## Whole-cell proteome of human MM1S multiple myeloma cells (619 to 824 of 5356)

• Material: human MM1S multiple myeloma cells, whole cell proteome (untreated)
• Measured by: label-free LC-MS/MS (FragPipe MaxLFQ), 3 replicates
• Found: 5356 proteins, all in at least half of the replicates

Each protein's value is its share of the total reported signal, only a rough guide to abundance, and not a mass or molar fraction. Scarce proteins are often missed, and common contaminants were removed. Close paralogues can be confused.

UQCRFS1 [P47985]: 0.031%; RAB5C [P51148]: 0.031%; SDHB [P21912]: 0.031%; TMED10 [P49755]: 0.031%; HNRNPH3 [P31942]: 0.031%; EIF3F [O00303]: 0.03%; VBP1 [P61758]: 0.03%; RHOA [P61586]: 0.03%; NOP58 [Q9Y2X3]: 0.03%; VAV1 [P15498]: 0.03%; NDUFB6 [O95139]: 0.03%; ATL3 [Q6DD88]: 0.03%; UGGT1 [Q9NYU2]: 0.03%; HAT1 [O14929]: 0.03%.
SRRM2 [Q9UQ35]: 0.03%; LAP3 [P28838]: 0.03%; ATP1A1 [P05023]: 0.03%; NDUFS8 [O00217]: 0.03%; ATP5PF [P18859]: 0.03%; RRM2 [P31350]: 0.03%; EFTUD2 [Q15029]: 0.029%; FOXO3 [O43524]: 0.029%; TIMM44 [O43615]: 0.029%; TECR [Q9NZ01]: 0.029%; FARSB [Q9NSD9]: 0.029%; SYNGR2 [O43760]: 0.029%; PHGDH [O43175]: 0.029%; UBE2D2 [P62837]: 0.029%.
GNB2 [P62879]: 0.029%; PLEC [Q15149]: 0.029%; EIF4H [Q15056]: 0.029%; NUDT21 [O43809]: 0.029%; LSM8 [O95777]: 0.029%; HNRNPA0 [Q13151]: 0.029%; DAZAP1 [Q96EP5]: 0.029%; PNP [P00491]: 0.029%; DDX6 [P26196]: 0.029%; PRKAR2B [P31323]: 0.029%, found in 2 of 3; GGH [Q92820]: 0.028%; PSMB1 [P20618]: 0.028%; RAD23B [P54727]: 0.028%; FIS1 [Q9Y3D6]: 0.028%.
RAE1 [P78406]: 0.028%; TPR [P12270]: 0.028%; VPS35 [Q96QK1]: 0.028%; CRKL [P46109]: 0.028%; IFI16 [Q16666]: 0.028%; NUBP2 [Q9Y5Y2]: 0.028%; SEC23B [Q15437]: 0.028%; ENSA [O43768]: 0.028%; DPP3 [Q9NY33]: 0.028%; BLMH [Q13867]: 0.028%; RTRAF [Q9Y224]: 0.028%; PLP2 [Q04941]: 0.028%; PLGRKT [Q9HBL7]: 0.028%; HP1BP3 [Q5SSJ5]: 0.028%.
CTSD [P07339]: 0.028%; ATP5MK [Q96IX5]: 0.028%; EIF4B [P23588]: 0.028%; PDHB [P11177]: 0.028%; SH3GLB2 [Q9NR46]: 0.028%; MOGS [Q13724]: 0.027%; FKBP11 [Q9NYL4]: 0.027%; DBNL [Q9UJU6]: 0.027%; CELF2 [O95319]: 0.027%; MKI67 [P46013]: 0.027%; DDX1 [Q92499]: 0.027%; TSNAX [Q99598]: 0.027%; GRPEL1 [Q9HAV7]: 0.027%; DDX39B [Q13838]: 0.027%.
H2AC18 [Q6FI13]: 0.027%; SPTBN1 [Q01082]: 0.027%; UGP2 [Q16851]: 0.027%; M6PR [P20645]: 0.027%; ARHGEF2 [Q92974]: 0.027%; PDXK [O00764]: 0.027%; EIF4E [P06730]: 0.027%; WARS1 [P23381]: 0.027%; MTAP [Q13126]: 0.027%; UBE2V1 [Q13404]: 0.027%; PPP2CB [P62714]: 0.027%; TRAP1 [Q12931]: 0.027%; ABCE1 [P61221]: 0.027%; OXCT1 [P55809]: 0.027%.
RAB2A [P61019]: 0.027%; ZMPSTE24 [O75844]: 0.027%; MAP4 [P27816]: 0.027%; ATP5PO [P48047]: 0.026%; UBAP2L [Q14157]: 0.026%; EIF3C [Q99613]: 0.026%; EIF3E [P60228]: 0.026%; CKAP4 [Q07065]: 0.026%; GSPT1 [P15170]: 0.026%; PDCD6 [O75340]: 0.026%; TARDBP [Q13148]: 0.026%; MYBBP1A [Q9BQG0]: 0.026%; HINT2 [Q9BX68]: 0.026%; TAF15 [Q92804]: 0.026%.
PBXIP1 [Q96AQ6]: 0.026%; EVI2A [P22794]: 0.026%; PSMD8 [P48556]: 0.026%; SRSF10 [O75494]: 0.026%; RCN1 [Q15293]: 0.026%; RPL35A [P18077]: 0.026%; RCC2 [Q9P258]: 0.026%; SCPEP1 [Q9HB40]: 0.026%; SNRPD1 [P62314]: 0.026%; BACC1 [Q8IXM2]: 0.026%; SUCLG1 [P53597]: 0.026%; SF3B4 [Q15427]: 0.026%; EIF3J [O75822]: 0.026%; ARF5 [P84085]: 0.026%.
SF3B3 [Q15393]: 0.026%; ATP6V1A [P38606]: 0.026%; CLIC4 [Q9Y696]: 0.026%; NAXE [Q8NCW5]: 0.026%; LARS1 [Q9P2J5]: 0.026%; TOP1 [P11387]: 0.026%; GSTO1 [P78417]: 0.026%; COPB2 [P35606]: 0.025%; EIF3B [P55884]: 0.025%; ACP1 [P24666]: 0.025%; PRPS2 [P11908]: 0.025%; API5 [Q9BZZ5]: 0.025%; SFXN1 [Q9H9B4]: 0.025%; PSMD14 [O00487]: 0.025%.
ACOT7 [O00154]: 0.025%; GMPS [P49915]: 0.025%; PFDN5 [Q99471]: 0.025%; DPM1 [O60762]: 0.025%; KMT2C [Q8NEZ4]: 0.025%; NPLOC4 [Q8TAT6]: 0.025%; HACD3 [Q9P035]: 0.025%; APOBEC3C [Q9NRW3]: 0.025%; PMVK [Q15126]: 0.025%; AP2B1 [P63010]: 0.025%; DNM2 [P50570]: 0.025%; PFDN2 [Q9UHV9]: 0.025%; PPA2 [Q9H2U2]: 0.025%; COASY [Q13057]: 0.025%.
MARCKS [P29966]: 0.025%; RAB21 [Q9UL25]: 0.025%; PSAT1 [Q9Y617]: 0.025%; MAT2A [P31153]: 0.025%; LUC7L2 [Q9Y383]: 0.025%; TXN2 [Q99757]: 0.025%; CDK2 [P24941]: 0.025%; SNRPC [P09234]: 0.025%; EPHX1 [P07099]: 0.024%; RAP1GDS1 [P52306]: 0.024%; CTPS1 [P17812]: 0.024%; SF1 [Q15637]: 0.024%; TRMT112 [Q9UI30]: 0.024%; PSMB2 [P49721]: 0.024%.
SRPRA [P08240]: 0.024%; CASP3 [P42574]: 0.024%; SNRNP70 [P08621]: 0.024%; OTUB1 [Q96FW1]: 0.024%; RBBP7 [Q16576]: 0.024%; SEC61B [P60468]: 0.024%; FUBP1 [Q96AE4]: 0.024%; SKP1 [P63208]: 0.024%; ETF1 [P62495]: 0.024%; ICAM3 [P32942]: 0.024%; DYNC1H1 [Q14204]: 0.024%; PSMD2 [Q13200]: 0.024%; RTCB [Q9Y3I0]: 0.024%; KPNA4 [O00629]: 0.024%.
TOMM40 [O96008]: 0.024%; EIF2S1 [P05198]: 0.024%; MTA2 [O94776]: 0.024%; AIFM1 [O95831]: 0.024%; GLRX [P35754]: 0.024%; VPS4B [O75351]: 0.024%; H3C1 [P68431]: 0.024%; STT3B [Q8TCJ2]: 0.024%; ATOX1 [O00244]: 0.024%; LTA4H [P09960]: 0.024%; MCCC2 [Q9HCC0]: 0.024%; PDHA1 [P08559]: 0.024%; TRIP13 [Q15645]: 0.024%; EIF3H [O15372]: 0.024%.
SCAMP3 [O14828]: 0.023%; MCM4 [P33991]: 0.023%; NDUFS3 [O75489]: 0.023%; PSMB10 [P40306]: 0.023%; EIF3D [O15371]: 0.023%; SQOR [Q9Y6N5]: 0.023%; RECQL [P46063]: 0.023%; SCARB2 [Q14108]: 0.023%; DEK [P35659]: 0.023%; PSMD13 [Q9UNM6]: 0.023%; ADK [P55263]: 0.023%; NAGK [Q9UJ70]: 0.023%; PDCD5 [O14737]: 0.023%; EIF3L [Q9Y262]: 0.023%.
COX7A2 [P14406]: 0.023%, found in 2 of 3; TKFC [Q3LXA3]: 0.023%; PSIP1 [O75475]: 0.023%; TBCA [O75347]: 0.023%; GET3 [O43681]: 0.023%; STIM1 [Q13586]: 0.023%; PSMC2 [P35998]: 0.023%; HSD17B4 [P51659]: 0.023%; SASH3 [O75995]: 0.023%; ERGIC1 [Q969X5]: 0.023%.